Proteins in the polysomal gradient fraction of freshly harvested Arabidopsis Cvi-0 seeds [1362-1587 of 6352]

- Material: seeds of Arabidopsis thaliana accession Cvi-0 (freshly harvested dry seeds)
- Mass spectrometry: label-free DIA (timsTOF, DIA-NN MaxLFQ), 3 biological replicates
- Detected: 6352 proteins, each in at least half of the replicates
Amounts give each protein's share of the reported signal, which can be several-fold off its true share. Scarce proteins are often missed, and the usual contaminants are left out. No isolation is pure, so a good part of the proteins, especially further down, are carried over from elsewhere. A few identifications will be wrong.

Rank,Gene,Protein id,Protein,Amount (ppm),Known location
1362,RPL32A/RPL32B,P49211,Large ribosomal subunit protein eL32z,94,
1363,DRP3A,Q8S944,Dynamin-related protein 3A,94,mitochondrion and peroxisome
1364,ABH1,Q9SIU2,Nuclear cap-binding protein subunit 1,94,nucleus and cytoplasm
1365,ERD7,O48832,"Protein EARLY-RESPONSIVE TO DEHYDRATION 7, chloroplastic",94,plastid and chloroplast
1366,At3g24170,P48641,"Glutathione reductase, cytosolic",94,cytoplasm
1367,At2g25890,O82308,Oleosin,94,
1368,SDR1,Q9M2E2,(+)-neomenthol dehydrogenase,94,cytoplasm
1369,At3g17130,Q9LSN4,Plant invertase/pectin methylesterase inhibitor superfamily protein,94,
1370,GSH2,P46416,"Glutathione synthetase, chloroplastic",94,plastid and chloroplast
1371,CAD4,P48523,Cinnamyl alcohol dehydrogenase 4,94,
1372,GRXC2,Q9FNE2,Glutaredoxin-C2,94,cytoplasm
1373,RPL3A,Q9SKX4,Large ribosomal subunit protein uL3c,93,plastid and chloroplast
1374,SDP6,Q9SS48,"Glycerol-3-phosphate dehydrogenase SDP6, mitochondrial",93,mitochondrion
1375,At5g58100,F4KDI6,Transmembrane protein,93,
1376,COX5B-1,Q9LW15,"Cytochrome c oxidase subunit 5b-1, mitochondrial",93,mitochondrion
1377,ALDH2C4,Q56YU0,Aldehyde dehydrogenase family 2 member C4,93,cytoplasm and cytosol
1378,MQJ2.6,Q9FGH3,Cinnamoyl-CoA reductase-like protein,93,
1379,At1g50380,A0A1P8ATN7,Prolyl endopeptidase,93,
1380,PRS1/PRS2,Q42581,"Ribose-phosphate pyrophosphokinase 1, chloroplastic",93,plastid and chloroplast
1381,At1g77480,Q8W4C5,Aspartic proteinase Asp1,93,
1382,NTF2,Q9FME2,Nuclear transport factor 2,93,cytoplasm and nucleus
1383,At3g05230,Q9MA96,Signal peptidase complex subunit 3A,93,endoplasmic reticulum
1384,RAD52-2,Q9FIJ4,"DNA repair RAD52-like protein 2, chloroplastic",92,plastid and chloroplast
1385,RPL37B/RPL37C,Q43292,Large ribosomal subunit protein eL37y,92,
1386,RPL13AD,Q9FKC0,Large ribosomal subunit protein uL13w,92,
1387,PRS3,Q93Z66,"Ribose-phosphate pyrophosphokinase 3, chloroplastic",92,plastid and chloroplast
1388,RBL2,Q9CAN1,RHOMBOID-like protein 2,92,Golgi
1389,ALPHAC-AD/ALPHA-ADR,Q8LPK4,AP-2 complex subunit alpha-2,92,membrane and coated pit
1390,psaB,P56767,Photosystem I P700 chlorophyll a apoprotein A2,92,plastid and chloroplast
1391,FER,Q9SCZ4,Receptor-like protein kinase FERONIA,92,cell membrane
1392,RIN1,Q9FMR9,RuvB-like protein 1,92,nucleus
1393,MDAR1,Q9LFA3,"Monodehydroascorbate reductase 1, peroxisomal",92,peroxisome
1394,FKBP62,Q38931,Peptidyl-prolyl cis-trans isomerase FKBP62,92,cytoplasm and nucleus
1395,BIG2,Q9LZX8,Brefeldin A-inhibited guanine nucleotide-exchange protein 2,92,cytoplasm and cytosol
1396,UP3,Q9SIP1,Stress-response A/B barrel domain-containing protein UP3,92,peroxisome
1397,UVR8,Q9FN03,Ultraviolet-B receptor UVR8,92,nucleus and cytoplasm
1398,At4g37550,A0A178UXH8,Acetamidase/Formamidase family protein,92,
1399,At1g62060,O04573,UPF0540 protein At1g62060,92,
1400,STP1,P23586,Sugar transport protein 1,92,cell membrane
1401,SEC6,Q94AI6,Exocyst complex component SEC6,92,cytoplasm and cytosol
1402,EMB2742,Q9LTW8,CTP synthase,92,
1403,SCAMP4,Q9C6X2,Secretory carrier-associated membrane protein 4,91,cell membrane and cytoplasmic vesicle
1404,GLY3,Q9C8L4,"Persulfide dioxygenase ETHE1 homolog, mitochondrial",91,mitochondrion
1405,At5g65350,Q9FKQ3,Histone H3-like 5,91,nucleus and chromosome
1406,DDB1A,Q9M0V3,DNA damage-binding protein 1a,91,cytoplasm and nucleus
1407,PGI1,Q8H103,"Glucose-6-phosphate isomerase 1, chloroplastic",91,plastid and chloroplast
1408,NRPB1,P18616,DNA-directed RNA polymerase II subunit RPB1,91,nucleus
1409,BRO1,F4HXZ1,Vacuolar-sorting protein BRO1,91,cytoplasm and late endosome
1410,TSBTYPE2,Q9FFW8,tryptophan synthase,91,
1411,PAB8,Q9FXA2,Polyadenylate-binding protein 8,91,cytoplasm and nucleus
1412,DGAT1,Q9SLD2,Diacylglycerol O-acyltransferase 1,91,plastid and chloroplast
1413,NIT1,P32961,Nitrilase 1,91,
1414,MWD9.26,Q9FMQ5,Alpha/beta-Hydrolases superfamily protein,91,
1415,At4g32920,F4JV81,Glycine-rich protein,91,
1416,RABE1A/RABE1C/RABE1E,O24466,Ras-related protein RABE1a,91,Golgi and cell membrane
1417,AAE11/AAE20,Q9C8D4,"Butyrate--CoA ligase AAE11, peroxisomal",91,peroxisome
1418,SCD1,Q8RXA7,DENN domain and WD repeat-containing protein SCD1,91,cell membrane and cytoplasmic vesicle
1419,KIN11,P92958,SNF1-related protein kinase catalytic subunit alpha KIN11,91,plastid and chloroplast
1420,CSY2,Q9LXS6,"Citrate synthase 2, peroxisomal",91,peroxisome
1421,BGLU15,O64879,Beta-glucosidase 15,91,secreted and extracellular space
1422,PRA1D,P93829,PRA1 family protein D,91,endosome membrane
1423,DMR6,Q9FLV0,Protein DOWNY MILDEW RESISTANCE 6,91,
1424,UGD3,Q9LF33,UDP-glucose 6-dehydrogenase 3,91,
1425,UXS1,Q8VZC0,UDP-glucuronic acid decarboxylase 1,90,Golgi
1426,GSNAP,Q9SPE5,Gamma-soluble NSF attachment protein,90,membrane
1427,At2g21390,Q9SJT9,Coatomer subunit alpha-2,90,cytoplasm and Golgi
1428,AGO1,O04379,Protein argonaute 1,90,cytoplasm
1429,PLC2,Q39033,Phosphoinositide phospholipase C 2,90,cell membrane
1430,At2g47970,O82264,NPL4-like protein 2,90,
1431,SDH7B,Q3E870,"Succinate dehydrogenase subunit 7B, mitochondrial",90,mitochondrion
1432,At5g44360,Q9FKV2,Berberine bridge enzyme-like 23,90,secreted and cell wall
1433,HBP1,Q9SHG8,At1g17100,90,
1434,ECH,Q8LEK2,Golgi apparatus membrane protein-like protein ECHIDNA,90,Golgi and early endosome membrane
1435,PXG4,Q9CAB7,Probable peroxygenase 4,90,lipid droplet
1436,PURA,Q96529,"Adenylosuccinate synthetase, chloroplastic",90,plastid and chloroplast
1437,EXO70A1,Q9LZD3,Exocyst complex component EXO70A1,90,cytoplasm and cytosol
1438,GRF8,P48348,14-3-3-like protein G-BOX factor 14 kappa,90,nucleus and cytoplasm
1439,ASP3,P46644,"Aspartate aminotransferase 3, chloroplastic",90,plastid and chloroplast
1440,PKP2,Q9FLW9,Plastidial pyruvate kinase 2,90,plastid and chloroplast
1441,SLY1,Q9SL48,SEC1 family transport protein SLY1,90,
1442,OBAP1B,Q8GWR2,Oil body-associated protein 1B,89,
1443,ARP7,Q8L4Y5,Actin-related protein 7,89,nucleus and cytoplasm
1444,F21O3.19,Q9SRR8,2Fe-2S ferredoxin-like superfamily protein,89,
1445,AKR4C8,O80944,Aldo-keto reductase family 4 member C8,89,
1446,ASE2,Q9STG9,"Amidophosphoribosyltransferase 2, chloroplastic",89,plastid and chloroplast
1447,HCF244,O65502,"Protein HIGH CHLOROPHYLL FLUORESCENCE PHENOTYPE 244, chloroplastic",89,plastid and chloroplast
1448,UBA2,P92974,Ubiquitin-activating enzyme E1 2,89,
1449,RGGC,Q9LVT8,RGG repeats nuclear RNA binding protein C,89,nucleus and cytoplasm
1450,ACLA-1,Q9SGY2,ATP-citrate synthase alpha chain protein 1,89,cytoplasm and cytosol
1451,At1g64065,Q6DST1,Late embryogenesis abundant protein At1g64065,89,membrane
1452,MOS14,Q8GUL2,Transportin MOS14,89,nucleus
1453,At1g31730,Q8L7A9,AP-4 complex subunit epsilon,88,Golgi and membrane
1454,IIL1,Q94AR8,"3-isopropylmalate dehydratase large subunit, chloroplastic",88,plastid and chloroplast
1455,LAP3/LAP2,Q8RX72,"Leucine aminopeptidase 3, chloroplastic",88,plastid and chloroplast
1456,OEP80,Q9C5J8,"Outer envelope protein 80, chloroplastic",88,plastid and chloroplast
1457,At5g03820,Q9LZC5,GDSL esterase/lipase At5g03820,88,secreted
1458,ENODL13,Q8LC95,Early nodulin-like protein 13,88,cell membrane
1459,PER31,Q9LHA7,Peroxidase 31,88,secreted
1460,STP4,Q39228,Sugar transport protein 4,88,cell membrane
1461,VPS26A/VPS26B,Q9FJD0,Vacuolar protein sorting-associated protein 26A,88,cytoplasm and endosome membrane
1462,At4g01410,Q9M132,At4g01410,88,
1463,At2g16660,Q9SLF1,At2g16660/T24I21.7,88,
1464,At1g07040,Q9LMJ7,"2-oxoadipate dioxygenase/decarboxylase, chloroplastic",88,plastid and chloroplast
1465,MES4,O80474,Methylesterase 4,88,
1466,MDA7.6,Q9FKU4,Vesicle transport protein,88,
1467,At5g64816,Q8L8Q8,Uncharacterized protein At5g64816,88,
1468,At3g48410,A0A1I9LMU3,Alpha/beta-Hydrolases superfamily protein,87,
1469,PAS1,Q7DMA9,Peptidyl-prolyl cis-trans isomerase PASTICCINO1,87,endoplasmic reticulum and cytoplasm
1470,At2g14835,Q944Q6,Expressed protein,87,
1471,S-ACP-DES1,Q9LF04,"Stearoyl-[acyl-carrier-protein] 9-desaturase 1, chloroplastic",87,plastid and chloroplast
1472,PAE3,O80731,Pectin acetylesterase 3,87,secreted and cell wall
1473,ZFWD1,Q9FNZ2,Zinc finger CCCH domain-containing protein 48,87,
1474,NPF2.13,Q8RX77,Protein NRT1/ PTR FAMILY 2.13,87,cell membrane
1475,NDPK2,O64903,"Nucleoside diphosphate kinase II, chloroplastic",87,plastid and chloroplast
1476,QCR9,Q9LXJ2,"Cytochrome b-c1 complex subunit 9, mitochondrial",87,mitochondrion
1477,At3g08680,Q9C9Y8,Probable inactive receptor kinase At3g08680,87,membrane
1478,RBP45B,Q9SAB3,Polyadenylate-binding protein RBP45B,86,nucleus
1479,At2g04520,Q9SJB9,Eukaryotic translation initiation factor 4C,86,
1480,At5g38830,B3LFA4,"Cysteine--tRNA ligase 2, cytoplasmic",86,cytoplasm and cytosol
1481,At5g53270/At5g53260,Q9FK14,Late embryogenesis abundant protein 50,86,cytoplasm and nucleus
1482,NOT11,B4F7N8,CCR4-NOT transcription complex subunit 11,86,
1483,MSF3.15,A0A1P8AY88,Signal recognition particle receptor subunit beta,86,
1484,MUK11.15,Q9FMC7,Nuclear transport factor 2 (NTF2) family protein,86,
1485,At5g15610,Q9LF21,Eukaryotic translation initiation factor 3 subunit M,86,
1486,PIP1.4,Q39196,Probable aquaporin PIP1-4,86,cell membrane
1487,LACS8,Q9SJD4,Long chain acyl-CoA synthetase 8,86,
1488,SEC5A,Q8S3U9,Exocyst complex component SEC5A,86,cytoplasm and cytosol
1489,PHS2,Q9SD76,"Alpha-glucan phosphorylase 2, cytosolic",86,cytoplasm
1490,CBSDUF3,Q9ZQR4,DUF21 domain-containing protein At2g14520,85,membrane
1491,CCD4,O49675,"Probable carotenoid cleavage dioxygenase 4, chloroplastic",85,plastid and chloroplast
1492,PPH,Q9FFZ1,"Pheophytinase, chloroplastic",85,plastid and chloroplast
1493,VAC14,Q9ZU97,Protein VAC14 homolog,85,cytoplasm and vacuole
1494,At5g19860,Q7XA63,At5g19860,85,
1495,ATEH1,Q9M9W5,soluble epoxide hydrolase,85,
1496,At1g16790,Q6NQG3,At1g16790,85,
1497,BSL2,Q9SJF0,Serine/threonine-protein phosphatase BSL2,85,cytoplasm and cell membrane
1498,ENO3,Q9ZW34,Cytosolic enolase 3,85,cytoplasm and nucleus
1499,CUL4,Q8LGH4,Cullin-4,84,nucleus
1500,PDV2,Q9XII1,Plastid division protein PDV2,84,plastid and chloroplast
1501,CSN2,Q8W207,COP9 signalosome complex subunit 2,84,cytoplasm and nucleus
1502,SYNC3,Q9SSK1,"Asparagine--tRNA ligase, cytoplasmic 3",84,cytoplasm and cytosol
1503,EXL5,Q9SII5,Protein EXORDIUM-like 5,84,secreted and extracellular space
1504,NAA10,Q9FKI4,N-terminal acetyltransferase A complex catalytic subunit NAA10,84,
1505,GLYI8,Q9SKM8,Expressed protein,84,
1506,PAB2,P42731,Polyadenylate-binding protein 2,84,cytoplasm and nucleus
1507,SSL5,Q9CAZ7,Protein STRICTOSIDINE SYNTHASE-LIKE 5,84,vacuole
1508,MTPC3,Q9M2P2,Putative metal tolerance protein C3,84,vacuole
1509,PIS2/PIS1,Q8GUK6,Probable CDP-diacylglycerol--inositol 3-phosphatidyltransferase 2,84,membrane
1510,At3g26770,Q9LW34,Alcohol dehydrogenase-like protein,84,
1511,UPL3,Q6WWW4,E3 ubiquitin-protein ligase UPL3,84,
1512,PPD4,O49292,"PsbP domain-containing protein 4, chloroplastic",84,plastid and chloroplast
1513,ATS3B,Q6NPM5,Embryo-specific protein ATS3B,83,secreted
1514,At5g20655,Q0WVZ7,Vacuolar membrane protease,83,
1515,ZEU1,Q0WW55,Thymidylate kinase,83,mitochondrion and cytoplasm
1516,TOM40-1,Q9LHE5,Mitochondrial import receptor subunit TOM40-1,83,mitochondrion
1517,FTSH10,Q8VZI8,"ATP-dependent zinc metalloprotease FTSH 10, mitochondrial",83,mitochondrion
1518,CLO,Q9LNC5,110 kDa U5 small nuclear ribonucleoprotein component CLO,83,nucleus
1519,SDH2-2/SDH2-1,Q8LB02,"Succinate dehydrogenase [ubiquinone] iron-sulfur subunit 2, mitochondrial",83,mitochondrion
1520,CJD1,Q93WG3,"Protein CHLOROPLAST J-LIKE DOMAIN 1, chloroplastic",83,plastid and chloroplast
1521,FBA1,Q9SJU4,"Fructose-bisphosphate aldolase 1, chloroplastic",83,plastid and chloroplast
1522,VAMP714,Q9FMR5,Vesicle-associated membrane protein 714,83,Golgi
1523,At3g27200,Q8VY59,At3g27200,83,
1524,EXL1,Q9C6E4,Protein EXORDIUM-like 1,83,secreted and extracellular space
1525,At1g12230,F4IC59,transaldolase,83,
1526,At1g72480,Q9C9E6,Lung seven transmembrane receptor family protein,83,
1527,OEP64,Q9LVH5,"Outer envelope protein 64, chloroplastic",82,plastid and chloroplast
1528,At5g18400,Q8L7Z3,Anamorsin homolog,82,cytoplasm and mitochondrion
1529,At4g00090,Q93ZN5,AT4g00090/F6N15_8,82,
1530,At5g61510,A1L4Y4,Probable quinone oxidoreductase,82,
1531,RIQ1,Q9SD79,"Wiskott-aldrich syndrome family protein, putative (DUF1118)",82,
1532,G6PD6,Q9FJI5,"Glucose-6-phosphate 1-dehydrogenase 6, cytoplasmic",82,cytoplasm and cytosol
1533,At2g45060,Q94AZ5,Alanine-tRNA ligase,82,
1534,VIPP1,O80796,"Membrane-associated protein VIPP1, chloroplastic",82,plastid and chloroplast
1535,PFP-ALPHA2,Q9C9K3,Pyrophosphate--fructose 6-phosphate 1-phosphotransferase subunit alpha 2,82,cytoplasm
1536,GAMMACA3,Q94AU7,"Gamma carbonic anhydrase 3, mitochondrial",82,mitochondrion
1537,HAG2,Q9FJT8,Histone acetyltransferase type B catalytic subunit,82,nucleus and cytoplasm
1538,RPL35A,Q9SF53,Large ribosomal subunit protein uL29z,82,
1539,At4g29490,Q0WUQ7,Xaa-Pro dipeptidase,82,
1540,At2g40290,Q9SIZ2,Eukaryotic translation initiation factor 2 subunit alpha homolog,82,
1541,HSK,Q8L7R2,Homoserine kinase,81,plastid and chloroplast
1542,At3g02420,Q9M898,AT3g02420/F16B3_5,81,
1543,LKR/SDH,Q9SMZ4,Alpha-aminoadipic semialdehyde synthase,81,cytoplasm
1544,DTX25,Q8L616,Protein DETOXIFICATION 25,81,membrane
1545,ETFQO,O22854,"Electron transfer flavoprotein-ubiquinone oxidoreductase, mitochondrial",81,mitochondrion
1546,HSP17.6,P29830,17.6 kDa class II heat shock protein,81,cytoplasm
1547,RHD3,P93042,Protein ROOT HAIR DEFECTIVE 3,81,endoplasmic reticulum and Golgi
1548,RABA5C/RABA5D,P28187,Ras-related protein RABA5c,81,Golgi and cell membrane
1549,At3g16200,Q9LU25,DNA-directed RNA polymerase subunit beta,81,
1550,SYP23/SYP22,O04378,Syntaxin-23,81,membrane
1551,GLPK,Q9M8L4,Glycerol kinase,81,cytoplasm and cytosol
1552,ATTI4,Q8RYE7,Defensin-like protein 196,81,secreted
1553,ND5,P29388,NADH-ubiquinone oxidoreductase chain 5,81,mitochondrion
1554,VTI12,Q9SEL5,Vesicle transport v-SNARE 12,81,Golgi and prevacuolar compartment membrane
1555,TRM4,Q0WNQ5,LONGIFOLIA protein,81,
1556,At2g34460,Q8H124,"Uncharacterized protein At2g34460, chloroplastic",81,plastid and chloroplast
1557,TMK3,Q9SIT1,Receptor-like kinase TMK3,81,membrane
1558,ALDH3H1,Q70DU8,Aldehyde dehydrogenase family 3 member H1,81,
1559,At3g55410,F4IWV2,"2-oxoglutarate dehydrogenase, mitochondrial",81,
1560,ARFC1,Q9LIK1,ADP-ribosylation factor C1,80,
1561,ESP,Q8RY71,N-(sulfonatooxy)alkenimidothioic acid sulfate-lyase (epithionitrile-forming),80,cytoplasm and nucleus
1562,VPS35A,Q7X659,Vacuolar protein sorting-associated protein 35A,80,cytoplasm and endosome membrane
1563,TRAPPC8,F4KCR0,Tetratricopeptide repeat (TPR)-like superfamily protein,80,
1564,At2g27260,Q9XIN3,At2g27260/F12K2.16,80,
1565,RER1A,O48670,Protein RER1A,80,membrane
1566,OST1B,Q9ZUA0,Dolichyl-diphosphooligosaccharide--protein glycosyltransferase subunit 1B,80,endoplasmic reticulum
1567,TMN11,Q9FYQ8,Transmembrane 9 superfamily member 11,80,endosome membrane and Golgi
1568,COG5,Q9C9V9,Conserved oligomeric Golgi complex subunit 5,80,Golgi
1569,At1g33810,Q8L9M8,Zinc finger/BTB domain protein,80,
1570,At5g19440,Q29Q34,At5g19440,80,
1571,At1g78780,F4IBV1,Pathogenesis-related family protein,80,
1572,HST,Q1ACB3,"Homogentisate solanesyltransferase, chloroplastic",80,plastid and chloroplast
1573,COG1,Q9FFF3,Conserved oligomeric Golgi complex subunit 1,80,Golgi
1574,AT2G41150.1,F4IJX5,Plant/protein,80,
1575,CBSX3,Q9LEV3,"CBS domain-containing protein CBSX3, mitochondrial",80,mitochondrion
1576,AP2M,O23140,AP-2 complex subunit mu,80,cell membrane and membrane
1577,NUP50A,Q9C829,Nuclear pore complex protein NUP50A,80,nucleus and nucleoplasm
1578,HIR1,Q9FM19,Hypersensitive-induced response protein 1,80,cell membrane
1579,At1g25375,Q682P6,Metallo-hydrolase/oxidoreductase superfamily protein,80,
1580,CDC48E/CDC48D,Q9LZF6,Cell division control protein 48 homolog E,79,nucleus and cytoplasm
1581,XK2,Q949W8,Xylulose kinase 2,79,cytoplasm
1582,UXS2,Q9LZI2,UDP-glucuronic acid decarboxylase 2,79,Golgi
1583,At3g22220,Q9LIE1,HAT transposon superfamily,79,
1584,EMB2765,Q8L5Y4,P-loop containing nucleoside triphosphate hydrolases superfamily protein,79,
1585,At3g51140,Q94C78,DnaJ (DUF3353),79,
1586,COG4,Q8L838,Conserved oligomeric Golgi complex subunit 4,79,Golgi
1587,SAP1,Q9ZVS5,Eukaryotic aspartyl protease family protein,79,